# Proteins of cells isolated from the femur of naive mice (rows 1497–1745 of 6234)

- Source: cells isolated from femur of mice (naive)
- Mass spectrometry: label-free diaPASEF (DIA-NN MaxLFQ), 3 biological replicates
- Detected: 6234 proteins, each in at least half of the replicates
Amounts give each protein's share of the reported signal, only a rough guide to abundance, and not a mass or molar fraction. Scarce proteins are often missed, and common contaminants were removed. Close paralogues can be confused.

{"Gene": "Parp1", "Accession": "P11103", "Abundance (ppm)": 98, "Detected in": "3/3"}
{"Gene": "Rcsd1", "Accession": "Q3UZA1", "Abundance (ppm)": 98, "Detected in": "3/3"}
{"Gene": "Lyz2", "Accession": "P08905", "Abundance (ppm)": 98, "Detected in": "3/3"}
{"Gene": "Pgm2", "Accession": "Q7TSV4", "Abundance (ppm)": 98, "Detected in": "3/3"}
{"Gene": "Cd34", "Accession": "Q64314", "Abundance (ppm)": 98, "Detected in": "3/3"}
{"Gene": "Ndufb8", "Accession": "Q9D6J5", "Abundance (ppm)": 98, "Detected in": "3/3"}
{"Gene": "Bin1", "Accession": "O08539", "Abundance (ppm)": 98, "Detected in": "3/3"}
{"Gene": "Lin7c", "Accession": "O88952", "Abundance (ppm)": 98, "Detected in": "3/3"}
{"Gene": "Napa", "Accession": "Q9DB05", "Abundance (ppm)": 97, "Detected in": "3/3"}
{"Gene": "Pitrm1", "Accession": "Q8K411", "Abundance (ppm)": 97, "Detected in": "3/3"}
{"Gene": "Rab21", "Accession": "P35282", "Abundance (ppm)": 97, "Detected in": "3/3"}
{"Gene": "Psmb6", "Accession": "Q60692", "Abundance (ppm)": 97, "Detected in": "3/3"}
{"Gene": "Pask", "Accession": "Q8CEE6", "Abundance (ppm)": 97, "Detected in": "3/3"}
{"Gene": "Eif2s3x/Eif2s3y", "Accession": "Q9Z0N1", "Abundance (ppm)": 97, "Detected in": "3/3"}
{"Gene": "Dr1", "Accession": "Q91WV0", "Abundance (ppm)": 97, "Detected in": "3/3"}
{"Gene": "Memo1", "Accession": "Q91VH6", "Abundance (ppm)": 97, "Detected in": "3/3"}
{"Gene": "Ndufa12", "Accession": "Q7TMF3", "Abundance (ppm)": 97, "Detected in": "3/3"}
{"Gene": "Napg", "Accession": "Q9CWZ7", "Abundance (ppm)": 97, "Detected in": "3/3"}
{"Gene": "Crkl", "Accession": "P47941", "Abundance (ppm)": 97, "Detected in": "3/3"}
{"Gene": "Nr2e3", "Accession": "Q9QXZ7", "Abundance (ppm)": 96, "Detected in": "3/3"}
{"Gene": "Rcn3", "Accession": "Q8BH97", "Abundance (ppm)": 96, "Detected in": "3/3"}
{"Gene": "Xrn2", "Accession": "Q9DBR1", "Abundance (ppm)": 96, "Detected in": "3/3"}
{"Gene": "Rab5b", "Accession": "P61021", "Abundance (ppm)": 96, "Detected in": "3/3"}
{"Gene": "Mier1", "Accession": "Q5UAK0", "Abundance (ppm)": 96, "Detected in": "3/3"}
{"Gene": "Polr2d", "Accession": "Q9D7M8", "Abundance (ppm)": 96, "Detected in": "3/3"}
{"Gene": "Lnpep", "Accession": "Q8C129", "Abundance (ppm)": 96, "Detected in": "3/3"}
{"Gene": "Swt1", "Accession": "Q9DBQ9", "Abundance (ppm)": 96, "Detected in": "3/3"}
{"Gene": "Odf2l", "Accession": "Q9D478", "Abundance (ppm)": 96, "Detected in": "3/3"}
{"Gene": "Ube2h", "Accession": "P62257", "Abundance (ppm)": 96, "Detected in": "3/3"}
{"Gene": "Lypla1", "Accession": "P97823", "Abundance (ppm)": 96, "Detected in": "3/3"}
{"Gene": "Luc7l3", "Accession": "Q5SUF2", "Abundance (ppm)": 96, "Detected in": "3/3"}
{"Gene": "Grk2", "Accession": "Q99MK8", "Abundance (ppm)": 96, "Detected in": "3/3"}
{"Gene": "Adgre1", "Accession": "Q61549", "Abundance (ppm)": 96, "Detected in": "3/3"}
{"Gene": "Adam10", "Accession": "O35598", "Abundance (ppm)": 96, "Detected in": "3/3"}
{"Gene": "Mrpl12", "Accession": "Q9DB15", "Abundance (ppm)": 96, "Detected in": "3/3"}
{"Gene": "Timm8a1", "Accession": "Q9WVA2", "Abundance (ppm)": 95, "Detected in": "3/3"}
{"Gene": "Cuta", "Accession": "Q9CQ89", "Abundance (ppm)": 95, "Detected in": "3/3"}
{"Gene": "Idh3b", "Accession": "Q91VA7", "Abundance (ppm)": 95, "Detected in": "3/3"}
{"Gene": "Yme1l1", "Accession": "O88967", "Abundance (ppm)": 95, "Detected in": "3/3"}
{"Gene": "Mat2a", "Accession": "Q3THS6", "Abundance (ppm)": 95, "Detected in": "3/3"}
{"Gene": "Pdcd6", "Accession": "P12815", "Abundance (ppm)": 95, "Detected in": "3/3"}
{"Gene": "Sipa1", "Accession": "P46062", "Abundance (ppm)": 95, "Detected in": "3/3"}
{"Gene": "Sephs1", "Accession": "Q8BH69", "Abundance (ppm)": 95, "Detected in": "3/3"}
{"Gene": "Ndufs8", "Accession": "Q8K3J1", "Abundance (ppm)": 95, "Detected in": "3/3"}
{"Gene": "Plaur", "Accession": "P35456", "Abundance (ppm)": 94, "Detected in": "3/3"}
{"Gene": "Psat1", "Accession": "Q99K85", "Abundance (ppm)": 94, "Detected in": "3/3"}
{"Gene": "Naaa", "Accession": "Q9D7V9", "Abundance (ppm)": 94, "Detected in": "3/3"}
{"Gene": "Tmem161b", "Accession": "Q8C2L6", "Abundance (ppm)": 94, "Detected in": "3/3"}
{"Gene": "Gng2", "Accession": "P63213", "Abundance (ppm)": 94, "Detected in": "3/3"}
{"Gene": "Faf1", "Accession": "P54731", "Abundance (ppm)": 94, "Detected in": "3/3"}
{"Gene": "Dync1li1", "Accession": "Q8R1Q8", "Abundance (ppm)": 94, "Detected in": "3/3"}
{"Gene": "Ranbp2", "Accession": "Q9ERU9", "Abundance (ppm)": 94, "Detected in": "3/3"}
{"Gene": "Celf2", "Accession": "Q9Z0H4", "Abundance (ppm)": 94, "Detected in": "3/3"}
{"Gene": "Lsm7", "Accession": "Q9CQQ8", "Abundance (ppm)": 94, "Detected in": "3/3"}
{"Gene": "Exoc4", "Accession": "O35382", "Abundance (ppm)": 94, "Detected in": "3/3"}
{"Gene": "Atp5mk", "Accession": "Q78IK2", "Abundance (ppm)": 94, "Detected in": "3/3"}
{"Gene": "Rasal2", "Accession": "E9PW37", "Abundance (ppm)": 94, "Detected in": "2/3"}
{"Gene": "Ctsa", "Accession": "P16675", "Abundance (ppm)": 94, "Detected in": "3/3"}
{"Gene": "Pds5a", "Accession": "Q6A026", "Abundance (ppm)": 94, "Detected in": "3/3"}
{"Gene": "Cdkn1b", "Accession": "P46414", "Abundance (ppm)": 94, "Detected in": "3/3"}
{"Gene": "Asic1", "Accession": "Q6NXK8", "Abundance (ppm)": 93, "Detected in": "3/3"}
{"Gene": "Rad23a", "Accession": "P54726", "Abundance (ppm)": 93, "Detected in": "3/3"}
{"Gene": "Rab18", "Accession": "P35293", "Abundance (ppm)": 93, "Detected in": "3/3"}
{"Gene": "Adprh", "Accession": "P54923", "Abundance (ppm)": 93, "Detected in": "3/3"}
{"Gene": "Rps23", "Accession": "P62267", "Abundance (ppm)": 93, "Detected in": "3/3"}
{"Gene": "Pspc1", "Accession": "Q8R326", "Abundance (ppm)": 93, "Detected in": "3/3"}
{"Gene": "Prpf8", "Accession": "Q99PV0", "Abundance (ppm)": 93, "Detected in": "3/3"}
{"Gene": "Nras/Kras/Hras", "Accession": "P08556", "Abundance (ppm)": 93, "Detected in": "3/3"}
{"Gene": "Farsa", "Accession": "Q8C0C7", "Abundance (ppm)": 93, "Detected in": "3/3"}
{"Gene": "Ythdc1", "Accession": "E9Q5K9", "Abundance (ppm)": 93, "Detected in": "3/3"}
{"Gene": "Lum", "Accession": "P51885", "Abundance (ppm)": 93, "Detected in": "3/3"}
{"Gene": "Opa1", "Accession": "P58281", "Abundance (ppm)": 93, "Detected in": "3/3"}
{"Gene": "Zfyve26", "Accession": "Q5DU37", "Abundance (ppm)": 93, "Detected in": "3/3"}
{"Gene": "Dhrs11", "Accession": "Q3U0B3", "Abundance (ppm)": 93, "Detected in": "3/3"}
{"Gene": "Sumo1", "Accession": "P63166", "Abundance (ppm)": 93, "Detected in": "3/3"}
{"Gene": "Casq1", "Accession": "O09165", "Abundance (ppm)": 93, "Detected in": "3/3"}
{"Gene": "Cfdp1", "Accession": "O88271", "Abundance (ppm)": 93, "Detected in": "3/3"}
{"Gene": "Etfdh", "Accession": "Q921G7", "Abundance (ppm)": 93, "Detected in": "3/3"}
{"Gene": "Gfus", "Accession": "P23591", "Abundance (ppm)": 92, "Detected in": "3/3"}
{"Gene": "Srp54", "Accession": "P14576", "Abundance (ppm)": 92, "Detected in": "3/3"}
{"Gene": "Casp1", "Accession": "P29452", "Abundance (ppm)": 92, "Detected in": "3/3"}
{"Gene": "Baz1b", "Accession": "Q9Z277", "Abundance (ppm)": 92, "Detected in": "3/3"}
{"Gene": "Camsap2", "Accession": "Q8C1B1", "Abundance (ppm)": 92, "Detected in": "3/3"}
{"Gene": "Ppp1r18", "Accession": "Q8BQ30", "Abundance (ppm)": 92, "Detected in": "3/3"}
{"Gene": "Cenpe", "Accession": "Q6RT24", "Abundance (ppm)": 92, "Detected in": "3/3"}
{"Gene": "Ighm", "Accession": "P01872", "Abundance (ppm)": 92, "Detected in": "3/3"}
{"Gene": "Sec61g", "Accession": "P60060", "Abundance (ppm)": 92, "Detected in": "3/3"}
{"Gene": "Cbx5", "Accession": "Q61686", "Abundance (ppm)": 92, "Detected in": "3/3"}
{"Gene": "Umps", "Accession": "P13439", "Abundance (ppm)": 92, "Detected in": "3/3"}
{"Gene": "Dcn", "Accession": "P28654", "Abundance (ppm)": 92, "Detected in": "3/3"}
{"Gene": "Ppp6r3", "Accession": "Q922D4", "Abundance (ppm)": 92, "Detected in": "3/3"}
{"Gene": "Gmps", "Accession": "Q3THK7", "Abundance (ppm)": 92, "Detected in": "3/3"}
{"Gene": "Gnb4", "Accession": "P29387", "Abundance (ppm)": 92, "Detected in": "2/3"}
{"Gene": "Trim23", "Accession": "Q8BGX0", "Abundance (ppm)": 92, "Detected in": "3/3"}
{"Gene": "Glg1", "Accession": "Q61543", "Abundance (ppm)": 92, "Detected in": "3/3"}
{"Gene": "Rpl28", "Accession": "P41105", "Abundance (ppm)": 92, "Detected in": "3/3"}
{"Gene": "Myo18a", "Accession": "Q9JMH9", "Abundance (ppm)": 92, "Detected in": "3/3"}
{"Gene": "Ndufa2", "Accession": "Q9CQ75", "Abundance (ppm)": 92, "Detected in": "3/3"}
{"Gene": "Skic8", "Accession": "Q9ERF3", "Abundance (ppm)": 92, "Detected in": "3/3"}
{"Gene": "Hcfc1", "Accession": "Q61191", "Abundance (ppm)": 91, "Detected in": "3/3"}
{"Gene": "Itga6", "Accession": "Q61739", "Abundance (ppm)": 91, "Detected in": "3/3"}
{"Gene": "Ap2b1", "Accession": "Q9DBG3", "Abundance (ppm)": 91, "Detected in": "3/3"}
{"Gene": "Grpel1", "Accession": "Q99LP6", "Abundance (ppm)": 91, "Detected in": "3/3"}
{"Gene": "Son", "Accession": "Q9QX47", "Abundance (ppm)": 91, "Detected in": "3/3"}
{"Gene": "Tubb4a", "Accession": "Q9D6F9", "Abundance (ppm)": 91, "Detected in": "3/3"}
{"Gene": "Commd3", "Accession": "Q63829", "Abundance (ppm)": 91, "Detected in": "3/3"}
{"Gene": "Dck", "Accession": "P43346", "Abundance (ppm)": 91, "Detected in": "3/3"}
{"Gene": "Ramac", "Accession": "Q9CQY2", "Abundance (ppm)": 91, "Detected in": "3/3"}
{"Gene": "Tut4", "Accession": "B2RX14", "Abundance (ppm)": 91, "Detected in": "3/3"}
{"Gene": "Dctn1", "Accession": "O08788", "Abundance (ppm)": 91, "Detected in": "3/3"}
{"Gene": "Tmed10", "Accession": "Q9D1D4", "Abundance (ppm)": 91, "Detected in": "3/3"}
{"Gene": "Tmed7", "Accession": "D3YZZ5", "Abundance (ppm)": 90, "Detected in": "3/3"}
{"Gene": "1810024B03Rik", "Accession": "Q8BWE1", "Abundance (ppm)": 90, "Detected in": "3/3"}
{"Gene": "Arhgap25", "Accession": "Q8BYW1", "Abundance (ppm)": 90, "Detected in": "3/3"}
{"Gene": "Wbp11", "Accession": "Q923D5", "Abundance (ppm)": 90, "Detected in": "3/3"}
{"Gene": "Ift56", "Accession": "Q8BS45", "Abundance (ppm)": 90, "Detected in": "3/3"}
{"Gene": "Add3", "Accession": "Q9QYB5", "Abundance (ppm)": 90, "Detected in": "3/3"}
{"Gene": "Col12a1", "Accession": "Q60847", "Abundance (ppm)": 90, "Detected in": "2/3"}
{"Gene": "Ltb4r", "Accession": "O88855", "Abundance (ppm)": 90, "Detected in": "3/3"}
{"Gene": "Prrc2c", "Accession": "Q3TLH4", "Abundance (ppm)": 90, "Detected in": "3/3"}
{"Gene": "Fam50a", "Accession": "Q9WV03", "Abundance (ppm)": 90, "Detected in": "3/3"}
{"Gene": "Ech1", "Accession": "O35459", "Abundance (ppm)": 90, "Detected in": "3/3"}
{"Gene": "Irf2bp2", "Accession": "E9Q1P8", "Abundance (ppm)": 90, "Detected in": "3/3"}
{"Gene": "Pheta2", "Accession": "Q14B98", "Abundance (ppm)": 90, "Detected in": "3/3"}
{"Gene": "Stk4", "Accession": "Q9JI11", "Abundance (ppm)": 90, "Detected in": "3/3"}
{"Gene": "Zc3h4", "Accession": "Q6ZPZ3", "Abundance (ppm)": 90, "Detected in": "3/3"}
{"Gene": "Swap70", "Accession": "Q6A028", "Abundance (ppm)": 90, "Detected in": "3/3"}
{"Gene": "Flnb", "Accession": "Q80X90", "Abundance (ppm)": 90, "Detected in": "3/3"}
{"Gene": "Arfgap1", "Accession": "Q9EPJ9", "Abundance (ppm)": 90, "Detected in": "3/3"}
{"Gene": "Gpd2", "Accession": "Q64521", "Abundance (ppm)": 90, "Detected in": "3/3"}
{"Gene": "Mogs", "Accession": "Q80UM7", "Abundance (ppm)": 90, "Detected in": "3/3"}
{"Gene": "Clip1", "Accession": "Q922J3", "Abundance (ppm)": 90, "Detected in": "3/3"}
{"Gene": "Kif15", "Accession": "Q6P9L6", "Abundance (ppm)": 90, "Detected in": "3/3"}
{"Gene": "Acads", "Accession": "Q07417", "Abundance (ppm)": 90, "Detected in": "3/3"}
{"Gene": "Cops4", "Accession": "O88544", "Abundance (ppm)": 89, "Detected in": "3/3"}
{"Gene": "Sidt2", "Accession": "Q8CIF6", "Abundance (ppm)": 89, "Detected in": "3/3"}
{"Gene": "Gigyf1", "Accession": "Q99MR1", "Abundance (ppm)": 89, "Detected in": "3/3"}
{"Gene": "Cbl", "Accession": "P22682", "Abundance (ppm)": 89, "Detected in": "3/3"}
{"Gene": "Mri1", "Accession": "Q9CQT1", "Abundance (ppm)": 89, "Detected in": "3/3"}
{"Gene": "Spout1", "Accession": "Q3UHX9", "Abundance (ppm)": 89, "Detected in": "3/3"}
{"Gene": "Nploc4", "Accession": "P60670", "Abundance (ppm)": 89, "Detected in": "3/3"}
{"Gene": "Epb42", "Accession": "P49222", "Abundance (ppm)": 89, "Detected in": "3/3"}
{"Gene": "Atp6v1f", "Accession": "Q9D1K2", "Abundance (ppm)": 89, "Detected in": "3/3"}
{"Gene": "Vta1", "Accession": "Q9CR26", "Abundance (ppm)": 89, "Detected in": "3/3"}
{"Gene": "Capn1", "Accession": "O35350", "Abundance (ppm)": 89, "Detected in": "3/3"}
{"Gene": "Zfp809", "Accession": "G3X9G7", "Abundance (ppm)": 89, "Detected in": "2/3"}
{"Gene": "Hip1r", "Accession": "Q9JKY5", "Abundance (ppm)": 89, "Detected in": "3/3"}
{"Gene": "Prkar1a", "Accession": "Q9DBC7", "Abundance (ppm)": 89, "Detected in": "3/3"}
{"Gene": "Ddi2", "Accession": "A2ADY9", "Abundance (ppm)": 89, "Detected in": "3/3"}
{"Gene": "Mtdh", "Accession": "Q80WJ7", "Abundance (ppm)": 89, "Detected in": "3/3"}
{"Gene": "Aimp1", "Accession": "P31230", "Abundance (ppm)": 89, "Detected in": "3/3"}
{"Gene": "Cog2", "Accession": "Q921L5", "Abundance (ppm)": 89, "Detected in": "3/3"}
{"Gene": "Myl9", "Accession": "Q9CQ19", "Abundance (ppm)": 89, "Detected in": "3/3"}
{"Gene": "Rab9a", "Accession": "Q9R0M6", "Abundance (ppm)": 88, "Detected in": "3/3"}
{"Gene": "Tgm2", "Accession": "P21981", "Abundance (ppm)": 88, "Detected in": "3/3"}
{"Gene": "Pitpna", "Accession": "P53810", "Abundance (ppm)": 88, "Detected in": "3/3"}
{"Gene": "Lipa", "Accession": "Q9Z0M5", "Abundance (ppm)": 88, "Detected in": "3/3"}
{"Gene": "Snrnp40", "Accession": "Q6PE01", "Abundance (ppm)": 88, "Detected in": "3/3"}
{"Gene": "Fxn", "Accession": "O35943", "Abundance (ppm)": 88, "Detected in": "3/3"}
{"Gene": "Man2b2", "Accession": "O54782", "Abundance (ppm)": 88, "Detected in": "3/3"}
{"Gene": "Sh3gl1", "Accession": "Q62419", "Abundance (ppm)": 88, "Detected in": "3/3"}
{"Gene": "Tgfbi", "Accession": "P82198", "Abundance (ppm)": 88, "Detected in": "3/3"}
{"Gene": "Akap12", "Accession": "Q9WTQ5", "Abundance (ppm)": 88, "Detected in": "3/3"}
{"Gene": "Wnk1", "Accession": "P83741", "Abundance (ppm)": 88, "Detected in": "3/3"}
{"Gene": "Uchl5", "Accession": "Q9WUP7", "Abundance (ppm)": 88, "Detected in": "3/3"}
{"Gene": "Acss3", "Accession": "Q14DH7", "Abundance (ppm)": 87, "Detected in": "3/3"}
{"Gene": "Atp2a1", "Accession": "Q8R429", "Abundance (ppm)": 87, "Detected in": "3/3"}
{"Gene": "Bles03", "Accession": "Q8VD62", "Abundance (ppm)": 87, "Detected in": "3/3"}
{"Gene": "Ccar1", "Accession": "Q8CH18", "Abundance (ppm)": 87, "Detected in": "3/3"}
{"Gene": "Tiprl", "Accession": "Q8BH58", "Abundance (ppm)": 87, "Detected in": "3/3"}
{"Gene": "Rp2", "Accession": "Q9EPK2", "Abundance (ppm)": 87, "Detected in": "3/3"}
{"Gene": "Spag1", "Accession": "Q80ZX8", "Abundance (ppm)": 87, "Detected in": "2/3"}
{"Gene": "Smu1", "Accession": "Q3UKJ7", "Abundance (ppm)": 87, "Detected in": "3/3"}
{"Gene": "Lrrk2", "Accession": "Q5S006", "Abundance (ppm)": 87, "Detected in": "3/3"}
{"Gene": "Hypk", "Accession": "Q9CR41", "Abundance (ppm)": 87, "Detected in": "3/3"}
{"Gene": "Tyms", "Accession": "P07607", "Abundance (ppm)": 87, "Detected in": "3/3"}
{"Gene": "Suclg2", "Accession": "Q9Z2I8", "Abundance (ppm)": 87, "Detected in": "3/3"}
{"Gene": "Arrb2", "Accession": "Q91YI4", "Abundance (ppm)": 87, "Detected in": "3/3"}
{"Gene": "Apob", "Accession": "E9Q414", "Abundance (ppm)": 87, "Detected in": "3/3"}
{"Gene": "Map4", "Accession": "P27546", "Abundance (ppm)": 87, "Detected in": "3/3"}
{"Gene": "Cdc37", "Accession": "Q61081", "Abundance (ppm)": 87, "Detected in": "3/3"}
{"Gene": "Cdca8", "Accession": "Q8BHX3", "Abundance (ppm)": 87, "Detected in": "3/3"}
{"Gene": "Fcn2", "Accession": "O70497", "Abundance (ppm)": 87, "Detected in": "3/3"}
{"Gene": "Ifi47", "Accession": "Q61635", "Abundance (ppm)": 87, "Detected in": "3/3"}
{"Gene": "Bub3", "Accession": "Q9WVA3", "Abundance (ppm)": 87, "Detected in": "3/3"}
{"Gene": "Snx12", "Accession": "O70493", "Abundance (ppm)": 87, "Detected in": "3/3"}
{"Gene": "Cpq", "Accession": "Q9WVJ3", "Abundance (ppm)": 86, "Detected in": "3/3"}
{"Gene": "RTRAF", "Accession": "Q9CQE8", "Abundance (ppm)": 86, "Detected in": "3/3"}
{"Gene": "Dhrs4", "Accession": "Q99LB2", "Abundance (ppm)": 86, "Detected in": "3/3"}
{"Gene": "Fasn", "Accession": "P19096", "Abundance (ppm)": 86, "Detected in": "3/3"}
{"Gene": "Herc2", "Accession": "Q4U2R1", "Abundance (ppm)": 86, "Detected in": "3/3"}
{"Gene": "Tmem30a", "Accession": "Q8VEK0", "Abundance (ppm)": 86, "Detected in": "3/3"}
{"Gene": "Hlf", "Accession": "Q8BW74", "Abundance (ppm)": 86, "Detected in": "3/3"}
{"Gene": "Psmd5", "Accession": "Q8BJY1", "Abundance (ppm)": 86, "Detected in": "3/3"}
{"Gene": "Hsd11b1", "Accession": "P50172", "Abundance (ppm)": 86, "Detected in": "3/3"}
{"Gene": "Supt6h", "Accession": "Q62383", "Abundance (ppm)": 86, "Detected in": "3/3"}
{"Gene": "Timm50", "Accession": "Q9D880", "Abundance (ppm)": 86, "Detected in": "3/3"}
{"Gene": "Qki", "Accession": "Q9QYS9", "Abundance (ppm)": 86, "Detected in": "3/3"}
{"Gene": "Nup153", "Accession": "E9Q3G8", "Abundance (ppm)": 86, "Detected in": "3/3"}
{"Gene": "Arhgap4", "Accession": "B1AUY3", "Abundance (ppm)": 85, "Detected in": "3/3"}
{"Gene": "Septin8", "Accession": "Q8CHH9", "Abundance (ppm)": 85, "Detected in": "3/3"}
{"Gene": "Bcr", "Accession": "Q6PAJ1", "Abundance (ppm)": 85, "Detected in": "2/3"}
{"Gene": "Polr3b", "Accession": "P59470", "Abundance (ppm)": 85, "Detected in": "3/3"}
{"Gene": "Sf3b5", "Accession": "Q923D4", "Abundance (ppm)": 85, "Detected in": "3/3"}
{"Gene": "Kif21b", "Accession": "Q9QXL1", "Abundance (ppm)": 85, "Detected in": "3/3"}
{"Gene": "Nedd4", "Accession": "P46935", "Abundance (ppm)": 85, "Detected in": "3/3"}
{"Gene": "Ilk", "Accession": "O55222", "Abundance (ppm)": 85, "Detected in": "3/3"}
{"Gene": "Nudt5", "Accession": "Q9JKX6", "Abundance (ppm)": 85, "Detected in": "3/3"}
{"Gene": "Pik3r1", "Accession": "P26450", "Abundance (ppm)": 85, "Detected in": "3/3"}
{"Gene": "Rps29", "Accession": "P62274", "Abundance (ppm)": 85, "Detected in": "3/3"}
{"Gene": "Slc25a12", "Accession": "Q8BH59", "Abundance (ppm)": 85, "Detected in": "3/3"}
{"Gene": "Git2", "Accession": "Q9JLQ2", "Abundance (ppm)": 85, "Detected in": "3/3"}
{"Gene": "Gusb", "Accession": "P12265", "Abundance (ppm)": 85, "Detected in": "3/3"}
{"Gene": "Cttn", "Accession": "Q60598", "Abundance (ppm)": 85, "Detected in": "3/3"}
{"Gene": "Ide", "Accession": "Q9JHR7", "Abundance (ppm)": 84, "Detected in": "3/3"}
{"Gene": "Acyp1", "Accession": "P56376", "Abundance (ppm)": 84, "Detected in": "3/3"}
{"Gene": "Gclc", "Accession": "P97494", "Abundance (ppm)": 84, "Detected in": "3/3"}
{"Gene": "Plg", "Accession": "P20918", "Abundance (ppm)": 84, "Detected in": "3/3"}
{"Gene": "Rab3a", "Accession": "P63011", "Abundance (ppm)": 84, "Detected in": "3/3"}
{"Gene": "Ncln", "Accession": "Q8VCM8", "Abundance (ppm)": 84, "Detected in": "3/3"}
{"Gene": "Ddx46", "Accession": "Q569Z5", "Abundance (ppm)": 84, "Detected in": "3/3"}
{"Gene": "Fkbp1a", "Accession": "P26883", "Abundance (ppm)": 84, "Detected in": "3/3"}
{"Gene": "Pbk", "Accession": "Q9JJ78", "Abundance (ppm)": 84, "Detected in": "3/3"}
{"Gene": "Abce1", "Accession": "P61222", "Abundance (ppm)": 84, "Detected in": "3/3"}
{"Gene": "Dynll2", "Accession": "Q9D0M5", "Abundance (ppm)": 84, "Detected in": "3/3"}
{"Gene": "Padi4", "Accession": "Q9Z183", "Abundance (ppm)": 84, "Detected in": "3/3"}
{"Gene": "S100a10", "Accession": "P08207", "Abundance (ppm)": 84, "Detected in": "3/3"}
{"Gene": "Grik1", "Accession": "Q60934", "Abundance (ppm)": 84, "Detected in": "2/3"}
{"Gene": "Ncbp2", "Accession": "Q9CQ49", "Abundance (ppm)": 84, "Detected in": "3/3"}
{"Gene": "Gabarapl2", "Accession": "P60521", "Abundance (ppm)": 84, "Detected in": "3/3"}
{"Gene": "Rab3gap1", "Accession": "Q80UJ7", "Abundance (ppm)": 84, "Detected in": "3/3"}
{"Gene": "Pilra", "Accession": "Q2YFS3", "Abundance (ppm)": 84, "Detected in": "3/3"}
{"Gene": "Vav1", "Accession": "P27870", "Abundance (ppm)": 83, "Detected in": "3/3"}
{"Gene": "Psmd3", "Accession": "P14685", "Abundance (ppm)": 83, "Detected in": "3/3"}
{"Gene": "Aldh6a1", "Accession": "Q9EQ20", "Abundance (ppm)": 83, "Detected in": "3/3"}
{"Gene": "Slc25a11", "Accession": "Q9CR62", "Abundance (ppm)": 83, "Detected in": "3/3"}
{"Gene": "Myl4", "Accession": "P09541", "Abundance (ppm)": 83, "Detected in": "3/3"}
{"Gene": "Igkc", "Accession": "P01837", "Abundance (ppm)": 83, "Detected in": "3/3"}
{"Gene": "Sec31a", "Accession": "Q3UPL0", "Abundance (ppm)": 83, "Detected in": "3/3"}
{"Gene": "Arl6ip5", "Accession": "Q8R5J9", "Abundance (ppm)": 83, "Detected in": "3/3"}
{"Gene": "Timm9", "Accession": "Q9WV98", "Abundance (ppm)": 83, "Detected in": "3/3"}
{"Gene": "Tex2", "Accession": "Q6ZPJ0", "Abundance (ppm)": 83, "Detected in": "3/3"}
{"Gene": "Mbd2", "Accession": "Q9Z2E1", "Abundance (ppm)": 83, "Detected in": "3/3"}
{"Gene": "Pqbp1", "Accession": "Q91VJ5", "Abundance (ppm)": 83, "Detected in": "3/3"}
{"Gene": "Oxct1", "Accession": "Q9D0K2", "Abundance (ppm)": 83, "Detected in": "3/3"}
{"Gene": "Isg20", "Accession": "Q9JL16", "Abundance (ppm)": 83, "Detected in": "3/3"}
{"Gene": "Ptk2b", "Accession": "Q9QVP9", "Abundance (ppm)": 83, "Detected in": "3/3"}
{"Gene": "Ppme1", "Accession": "Q8BVQ5", "Abundance (ppm)": 83, "Detected in": "3/3"}
{"Gene": "Arf6", "Accession": "P62331", "Abundance (ppm)": 83, "Detected in": "3/3"}